Cricetulus griseus Gtf3c3 – General transcription factor 3C polypeptide 3

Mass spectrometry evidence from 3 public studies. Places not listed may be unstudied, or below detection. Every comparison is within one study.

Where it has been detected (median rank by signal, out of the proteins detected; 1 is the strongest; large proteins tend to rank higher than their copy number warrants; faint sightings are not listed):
CHO-K1GS cells  no. 2100 of 4700 (1 study)
CHO-K1 cells  no. 2100 of 4400 (3 studies, 1300 to 2500)

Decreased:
non-antibody-producing CHO-K1GS cells grown in shake-flask culture; stationary phase (168 h) vs exponential growth phase (96 h): 2.2-fold (n=4)